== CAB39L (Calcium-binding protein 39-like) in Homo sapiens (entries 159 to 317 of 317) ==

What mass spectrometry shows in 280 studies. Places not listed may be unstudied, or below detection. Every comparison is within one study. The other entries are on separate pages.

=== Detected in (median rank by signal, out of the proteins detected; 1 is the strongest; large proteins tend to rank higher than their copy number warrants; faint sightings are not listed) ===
right atrium	no. 3000 of 5300 (1 study)
HepG2 cells	no. 3500 of 7000 (4 studies, 1300 to 5700)
trophectoderm-like cells	no. 3900 of 8600 (1 study)
synovial fibroblasts	no. 3200 of 6000 (1 study)
iPSC-derived cortical neurons	no. 3100 of 5500 (2 studies, 2400 to 3900)
OVCAR-3 cells	no. 4000 of 8700 (2 studies, 2800 to 5200)
skin organoid epidermis	no. 3600 of 7100 (1 study)
HFFF2 cells (Homo sapiens with Human betaherpesvirus 5)	no. 3600 of 6800 (1 study)
Calu-3 cells (Homo sapiens with Severe acute respiratory syndrome coronavirus 2)	no. 3700 of 7400 (1 study)
BT-549 cells	no. 3700 of 7000 (1 study)
colorectal tumor	no. 4000 of 8000 (2 studies, 2600 to 5400)
PSN1 cells	no. 4200 of 8900 (1 study)
iPSC-derived neural cells	no. 4100 of 8300 (1 study)
embryoid bodies	no. 3100 of 4700 (1 study)
PANC-1 cells	no. 3800 of 7200 (2 studies, 3600 to 4100)
esophagus	no. 3600 of 6000 (1 study)
colon goblet cells	no. 3800 of 6800 (1 study)
MDA-MB-231 cells	no. 4200 of 8200 (4 studies, 2200 to 5600)
dermal fibroblasts	no. 3900 of 6700 (2 studies, 3100 to 4700)
NCI-H660 cells	no. 4600 of 9500 (1 study)
colon organoids	no. 4100 of 7500 (1 study)
MIA PaCa-2 cells	no. 4100 of 7300 (2 studies)
umbilical vein endothelial cells	no. 3900 of 6500 (1 study)
MRC-5 cells (Homo sapiens with Simian adenovirus Y25 with Severe acute respiratory syndrome coronavirus 2)	no. 3700 of 5900 (1 study)
MRC-5 cells	no. 3700 of 5900 (1 study)
HPAC cells	no. 3800 of 6100 (1 study)
JeKo-1 cells	no. 3600 of 5500 (1 study)
liver metastasis	no. 4200 of 7000 (1 study)
skin fibroblasts	no. 4200 of 7300 (2 studies, 3900 to 4600)
HFFF-TERT fibroblasts	no. 3800 of 5700 (1 study)
lentoid bodies	no. 4700 of 8700 (1 study)
transplanted colon organoids	no. 4200 of 6700 (1 study)
hippocampal graft (Homo sapiens with Mus musculus)	no. 4500 of 7600 (1 study)
medulloblastoma	no. 4500 of 7700 (2 studies, 4100 to 5000)
MDA-MB-468 cells	no. 4200 of 6700 (1 study)
A549 cells	no. 4700 of 8300 (4 studies, 2700 to 6500)
HFFF-TERT fibroblasts (Homo sapiens with Vaccinia virus)	no. 4000 of 5800 (1 study)
MEL202 R625G-DEG cells	no. 4700 of 7900 (1 study)
glioblastoma	no. 4900 of 8300 (2 studies, 3600 to 6200)
cerebral organoids	no. 4700 of 7500 (3 studies, 4100 to 4900)
prostate cancer cells	no. 5400 of 9600 (1 study)
MCF7 and T47D cells	no. 4800 of 7400 (1 study)
medulloblastoma tumor	no. 5000 of 8300 (1 study)
HFFF-TERT fibroblasts (Homo sapiens with human cytomegalovirus)	no. 4900 of 7300 (1 study)
U2OS cells	no. 5600 of 9300 (2 studies, 5200 to 5900)
pancreatic tumor	no. 5300 of 8200 (2 studies, 5000 to 5600)
HMC3 cells	no. 5600 of 8200 (1 study)
foreskin fibroblasts	no. 5900 of 8800 (1 study)
Huh7 cells	no. 7100 of 11000 (1 study)
Merkel cell carcinoma xenograft tumor (Homo sapiens with Mus musculus)	no. 7300 of 11000 (1 study)

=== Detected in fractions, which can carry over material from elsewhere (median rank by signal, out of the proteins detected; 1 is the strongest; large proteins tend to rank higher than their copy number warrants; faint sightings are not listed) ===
LS1034 cells, culture medium	no. 330 of 5700 (1 study)
SW480 cells, culture medium	no. 660 of 5100 (1 study)
amniotic fluid, extracellular vesicles	no. 610 of 3400 (1 study)
nasal epithelial cells, mucus	no. 1100 of 4000 (1 study)
bronchial epithelial cells, mucus	no. 1200 of 4000 (1 study)

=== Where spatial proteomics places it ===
cytosol	U2OS cells, NCI-H1975 cells, SGBS adipocytes, iPSC-CMs

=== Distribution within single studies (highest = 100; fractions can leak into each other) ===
prostate cancer cell lines 100, large intestine cancer cell lines 71, soft tissue cancer cell lines 43, breast cancer cell lines 40, down to thyroid cancer cells 20
HCC70 cells 100, LCC2 cells 49, MCF7 cells 46, SK-BR-3 cells 40, down to BT-549 cells 23
T47D cells 100, HCC1419 cells 59, MCF7 cells 49, BT-20 cells 38, down to SUM149PT cells 31
SUM185PE cells 100, MDA-MB-453 cells 65, MDA-MB-231 cells 22, HCC1599 cells 21, down to BT-549 cells 18
HT-29 cells 100, induced pluripotent stem cells 53, RKO cells 41
MN-60 cells 100, TALL-104 cells 44, COG-LL-394h cells 30, CCRF-SB cells 30, down to ALL-PO cells 15
TT cells 100, SU.86.86 cells 7, KYSE-270 cells 1
adipocytes 100, stromal vascular fraction 61, white adipose tissue 35
BLM cells 100, MCF7 cells 75, NCI-H1975 cells 74, A431 cells 69, down to NCI-H2030 cells 32
LNCaP cells 100, K562 cells 3, MCF7 cells 3, RKO cells 3, down to Jurkat cells 1

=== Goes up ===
22Rv1 prostate cancer cells vs benign RWPE-1 cells, both in MEM [human 22Rv1 prostate cancer cells vs human RWPE-1 benign prostate epithelial cells]: 1.6x (n=3)
term vs second trimester gestation [extracellular vesicles isolated from human amniotic fluid]: 3x (n=6)
COVID-19 patients vs healthy controls [high-abundance-protein-depleted serum from adult humans]: 2x (n=7)
cortical organoids (IDMA medium) vs undifferentiated iPSCs [10-week cortical organoids differentiated from human induced pluripotent stem cells vs human induced pluripotent stem cells (UCLiOO017-A-1 line)]: quantified only in IDMA organoid (n=3)
cortical organoids (BrainPhys medium) vs undifferentiated iPSCs [10-week cortical organoids differentiated from human induced pluripotent stem cells vs human induced pluripotent stem cells (UCLiOO017-A-1 line)]: quantified only in BrainPhys organoid (n=3)
14 days of differentiation (PBS) vs undifferentiated [human neural stem cells differentiated in culture for 14 days vs human neural stem cells in culture]: 1.8x (n=3)
embryoid bodies vs iPSCs [embryoid bodies differentiated from human hi12 iPSCs vs human hi12 induced pluripotent stem cells]: 2.3x (n=3)
embryoid body differentiation vs undifferentiated stem cells [embryoid bodies differentiated from human H9 embryonic stem cells vs human H9 embryonic stem cells]: 1.6x (n=3)
embryoid body differentiation vs undifferentiated stem cells [embryoid bodies differentiated from human HS980 embryonic stem cells vs human HS980 embryonic stem cells]: 2.9x (n=3)
MG132 vs DMSO in cysteine-free medium [human HEK293T cells]: 4.4x (n=4)
Inflachromene (5 days) vs untreated [proliferative early-passage human IMR90 lung fibroblasts]: 1.6x (n=3)
DMAG-17 (3 days) vs untreated [proliferative early-passage human IMR90 lung fibroblasts]: 1.6x (n=3)
Ngn2-induced neurons (18 days) vs hiPSCs [human hiPSC-derived Ngn2-induced neurons vs human hiPSCs]: 18x (n=2)
day 2 vs day 0 of neuronal differentiation [H9 human embryonic stem cells differentiating into induced neurons by NGN2 induction]: 1.3x (n=2)
day 4 vs day 0 of neuronal differentiation [H9 human embryonic stem cells differentiating into induced neurons by NGN2 induction]: 1.6x (n=2)
day 6 vs day 0 of neuronal differentiation [H9 human embryonic stem cells differentiating into induced neurons by NGN2 induction]: 1.9x (n=2)
day 8 vs day 0 of neuronal differentiation [H9 human embryonic stem cells differentiating into induced neurons by NGN2 induction]: 2x (n=2); this study has 2 more such comparisons
day 7 of neuronal induction vs undifferentiated iPSCs [human iPSC-derived cells carrying doxycycline-inducible NGN2, cultured feeder-free]: quantified only in Day 7 neurons (n=3)
day 14 of neuronal induction vs undifferentiated iPSCs [human iPSC-derived cells carrying doxycycline-inducible NGN2, cultured feeder-free]: quantified only in Day 14 neurons (n=3)
iPSC 201B7 vs parental dermal fibroblasts [human induced pluripotent stem cells 201B7 vs human dermal fibroblasts HDF1388 in culture]: 2.4x (n=3)
aneurysm tissue without thrombus vs control aorta [infrarenal abdominal aorta tissue from human adults]: 1.6x (n=5)
day 60 vs day 5 of maturation, wild type [human iPSC-derived cardiomyocytes]: 5.6x (n=3)
day 60 vs day 5 of maturation, cTnC D65A mutant [human iPSC-derived cardiomyocytes]: 24x (n=3)
day 17 of differentiation vs day 0 [human induced pluripotent stem cells differentiated into keratinocytes in culture]: 2.5x (n=5)
day 7 of neuronal differentiation vs undifferentiated iPSCs [human KOLF2.1J iPSCs differentiated into neurons in culture]: 1.9x (n=5)
day 10 of neuronal differentiation vs undifferentiated iPSCs [human KOLF2.1J iPSCs differentiated into neurons in culture]: 3.5x (n=5)
day 14 of neuronal differentiation vs undifferentiated iPSCs [human KOLF2.1J iPSCs differentiated into neurons in culture]: 3x (n=5)
day 21 of neuronal differentiation vs undifferentiated iPSCs [human KOLF2.1J iPSCs differentiated into neurons in culture]: 4.5x (n=5)
day 28 of neuronal differentiation vs undifferentiated iPSCs [human KOLF2.1J iPSCs differentiated into neurons in culture]: 4.2x (n=5)
RNF19B activation vs non-targeting control, both after CTL019 CAR-T cells [human JeKo-1 mantle cell lymphoma cells with CRISPR activation]: 1.8x (n=3)
LNCaP prostate cancer cells vs benign RWPE-1 cells, both in MEM [human LNCaP prostate cancer cells vs human RWPE-1 benign prostate epithelial cells]: 31x (n=3)
day 15 of differentiation vs day 0, wild type [human LUHMES cells differentiated towards neurons in culture]: quantified only in WT day 15 (n=3)
co-culture with neural progenitor cells vs spheroids alone [human MCF-7 breast cancer cells FACS-sorted from 3D spheroids]: 3.3x (n=4)
long-term estrogen-deprived (LTED) vs parental, both serum-starved and unstimulated [human MCF7 breast cancer cells]: 4.9x (n=3)
tamoxifen-resistant (TAMR) vs parental, both serum-starved and unstimulated [human MCF7 breast cancer cells]: 4.4x (n=3)
long-term estrogen-deprived (LTED) cells in their own estrogen-free medium vs parental cells in normal medium [human MCF7 breast cancer cells]: 5.3x (n=3)
tamoxifen-resistant (TAMR) cells with 4-hydroxytamoxifen vs parental cells in normal medium [human MCF7 breast cancer cells]: 5.1x (n=3)
long-term estrogen deprivation vs parental regular medium [human MCF7 breast cancer cells]: 7.3x (n=3)
CAF-induced MDSC vs immature dendritic cells [monocyte-derived myeloid cells from healthy human blood donors]: quantified only in CAF-induced MDSC (n=3)
RMC-7977 (168 h) vs DMSO [human PANC-1 pancreatic cancer cells]: 1.7x (n=3)
day 59 duct-like organoids vs day 13 pancreatic progenitors [pancreatic cells differentiated in vitro from human embryonic stem cell line HUES8]: 2.8x (n=3)
PC3 prostate cancer cells vs benign RWPE-1 cells, both in MEM [human PC3 prostate cancer cells vs human RWPE-1 benign prostate epithelial cells]: 2x (n=3)
compound T (48 h) vs DMSO [human PC3 cells]: 1.5x (n=3)
day 3 vs day 0 of neuronal induction, 2D culture [human ReNcell neural stem cells differentiated into neurons]: 1.6x (n=2)
day 8 vs day 0 of neuronal induction, 2D culture [human ReNcell neural stem cells differentiated into neurons]: 2.4x (n=2)
day 18 vs day 0 of neuronal induction, 2D culture [human ReNcell neural stem cells differentiated into neurons]: 3.3x (n=2)
MPP8 knockout vs non-targeting control [human SK-N-BE2 neuroblastoma cells expressing Cas9]: quantified only in MPP8 knockout (n=3)
PMA-differentiated M0 macrophages vs undifferentiated THP-1 monocytes [PMA-differentiated human THP-1 macrophages vs human THP-1 cells]: 2.7x (n=3)
2% DMSO vs N2B27 medium without DMSO [human naive pluripotent stem cells differentiated in 2D culture toward trophectoderm]: 1.6x

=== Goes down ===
adrenocortical tumour vs normal adrenal tissue [adrenal gland tissue from children]: 4x (n=32)
EBV infection (2 days) vs uninfected [primary B cells isolated from human peripheral blood and cultured]: 1.6x (n=3)
EBV infection (4 days) vs uninfected [primary B cells isolated from human peripheral blood and cultured]: 2.1x (n=3)
EBV infection (7 days) vs uninfected [primary B cells isolated from human peripheral blood and cultured]: 1.8x (n=3)
prototypic OROV BeAn infection vs mock [brain organoids derived from human induced pluripotent stem cells]: 1.6x (n=3)
INCB054329 vs vehicle in DSP-corrected organoids [human pluripotent stem cell-derived cardiac organoids (DM-matured) with corrected DSP gene]: 2.2x (n=4)
doxycycline-induced EWSR1-FLI1 knockdown vs untreated [human EW-1 Ewing sarcoma cells with doxycycline-inducible EWSR1-FLI1 shRNA]: 3.1x (n=3)
STIL vs FOXJ1-negative epithelium [laser-microdissected epithelial cells from human fallopian tube lesions and high-grade serous carcinoma]: 1.6x (n=8)
invasive carcinoma vs FOXJ1-negative epithelium [laser-microdissected epithelial cells from human fallopian tube lesions and high-grade serous carcinoma]: 1.8x (n=6)
MERS-CoV infection (24 h) vs mock [human Huh7 hepatoma cells]: 1.6x (n=3)
passage 0 vs day 17 of differentiation [human induced pluripotent stem cells differentiated into keratinocytes in culture]: 1.8x (n=5)
CTL019 CAR-T cells (3 days) vs no CAR-T cells, non-targeting control [human JeKo-1 mantle cell lymphoma cells with CRISPR activation]: 2x (n=3)
10 nM R1881 vs ethanol vehicle [human LNCaP cells grown in charcoal-stripped serum medium]: 2x (n=3)
large cell carcinoma vs adenocarcinoma [early-stage non-small cell lung cancer tumours]: 1.4x (n=22)
Melbourne Medium vs conventional DMEM, both in 2D culture [human MCF-7 breast cancer cells]: 1.8x (n=4)
human plasma-like medium vs conventional DMEM, both in 2D culture [human MCF-7 breast cancer cells]: 2.8x (n=4)
doxycycline-induced CDS2 knockout vs DMSO vehicle [human OMM2.5 uveal melanoma cells expressing Cas9 with a doxycycline-inducible CDS2 sgRNA]: 1.3x (n=3)
doxycycline-induced EWSR1-FLI1 knockdown vs untreated [human POE Ewing sarcoma cells with doxycycline-inducible EWSR1-FLI1 shRNA]: 1.6x (n=3)
signet ring carcinoma cells vs non-cancerous epithelial cells [laser-microdissected cells from formalin-fixed prostate tissue of a patient with signet ring cell carcinoma]: 2.4x (n=3)
48 h after enzymatic dissociation vs undissociated monolayer [human induced pluripotent stem cell-derived retinal pigment epithelium monolayers]: 1.5x (n=3)
retinoic acid in 10% FBS for 6 days vs undifferentiated [human SH-SY5Y neuroblastoma cells]: 1.6x (n=3)
doxycycline-induced EWSR1-FLI1 knockdown vs untreated [human SK-ES-1 Ewing sarcoma cells with doxycycline-inducible EWSR1-FLI1 shRNA]: 2.6x (n=3)
SW620 vs SW480 cells [human SW620 colorectal adenocarcinoma cells vs human SW480 colorectal adenocarcinoma cells]: 1.9x (n=3)
BAP1 overexpression vs control [trophoblast organoids derived from human trophoblast stem cells]: 1.5x (n=3)
TBXT-inhibiting DARPin D4 vs control DARPin E3_5, both with non-targeting sgRNA [human UM-Chor1 chordoma cells expressing Cas9]: 2x (n=3)
reconditioning with whole blood vs decellularized [tissue-engineered human veins]: 1.5x (n=15)

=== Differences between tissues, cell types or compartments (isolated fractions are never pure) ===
primary adipocytes vs stromal vascular fraction [Homo sapiens]: 1.6x higher (n=7)
density fraction 7 (mitochondria-enriched EVs) vs fraction 4 (endo-lysosomal-enriched EVs) [extracellular vesicles isolated by density gradient from postmortem brain tissue of individuals with Alzheimer's disease]: 2.5x lower (n=8)
density fraction 8 vs fraction 1 [extracellular vesicles isolated by density gradient from postmortem brain tissue of individuals with Alzheimer's disease]: 3.2x lower (n=5)
milk fat globule membrane fraction vs intact milk fat globules [washed milk fat globules from human breast milk]: 3.1x lower (n=12)
nucleus vs cytosol, resting cells [Homo sapiens CD4+ T cells]: 5x lower (n=3)
membrane/organelle fraction vs cytosol, resting cells [Homo sapiens CD4+ T cells]: 4.3x lower (n=3)
isolated cerebral vessels vs bulk cortical tissue [cortical brain tissue of healthy adult humans]: 1.9x lower (n=4)
cultured fibroblasts vs cultured keratinocytes [Homo sapiens]: 2.3x lower (n=5)
supermeres vs extracellular vesicle pellet, 2D culture [conditioned medium of human DiFi colorectal cancer cells]: quantified only in Supermere 2D (n=3)
HCT116 vs HCT15 cells, both with BSA vehicle [Homo sapiens]: 5.1x lower (n=6)
HT-29 cells vs iPSCs [Homo sapiens]: 1.9x higher (n=3)
blood vessels vs alveoli [laser-microdissected formalin-fixed paraffin-embedded lung sections from people with idiopathic pulmonary fibrosis]: 5.4x higher (n=3)
hSYN1::dTomato+ neurons vs SOX2::EGFP+ progenitors at day 90 [Homo sapiens]: 1.3x higher (n=3)
hSYN1::dTomato+ neurons vs SOX2::EGFP+ progenitors at day 120 [Homo sapiens]: 1.4x higher (n=3)
skull vs vertebra [Homo sapiens]: 1.9x lower (n=15)
small extracellular vesicles vs cell lysate [human SW620 colorectal cancer cells]: 2.4x higher (n=3)
large extracellular vesicles vs cell lysate [human SW620 colorectal cancer cells]: 2.4x higher (n=3)
fibroblast-like synoviocytes vs mesenchymal stromal cells [Homo sapiens]: 4.1x higher (n=5)